Arid1b AT-rich interaction domain 1B, Rattus norvegicus [A0A0G2JVD3]

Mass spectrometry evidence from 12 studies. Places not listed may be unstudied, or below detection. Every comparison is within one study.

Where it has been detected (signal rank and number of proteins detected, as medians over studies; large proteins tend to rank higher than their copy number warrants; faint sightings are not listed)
- heart primordium [rank 1800 of 7200 (1 study)]
- primitive heart tube [rank 2300 of 7100 (1 study)]
- INS-1E cells [rank 3500 of 10000 (1 study)]
- prostate [rank 2300 of 3900 (1 study)]
- INS-1 cells [rank 2900 of 4600 (1 study)]
- neurointermediate lobe of pituitary [rank 3700 of 7400 (2 studies)]
- cultured neuronal cells [rank 4000 of 6300 (1 study)]
- heart [rank 4200 of 6700 (1 study)]
- bone marrow mesenchymal stromal cells [rank 4600 of 7300 (1 study)]
- kidney [rank 4700 of 7600 (2 studies, 4500 to 4900)]

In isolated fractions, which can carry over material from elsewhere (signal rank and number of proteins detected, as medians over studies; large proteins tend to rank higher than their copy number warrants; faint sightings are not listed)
- INS-1E cells, nucleus [rank 1100 of 9300 (1 study)]

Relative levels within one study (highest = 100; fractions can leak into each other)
- fractions of INS-1E cells: nucleus 100, membranes 16, whole 13, cytoplasm 2

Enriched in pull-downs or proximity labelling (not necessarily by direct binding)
- Cypher-BioID2 pull-down vs BioID2 alone, in streptavidin pull-downs of biotinylated proteins from neonatal rat ventricular cardiomyocytes expressing BioID2: 5.5-fold (n=3)

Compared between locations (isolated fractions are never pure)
- cytoplasm vs total lysate, in Rattus norvegicus INS-1E cells: 9-fold lower (n=3)
- nucleus vs total lysate, in Rattus norvegicus INS-1E cells: 6.8-fold higher (n=3)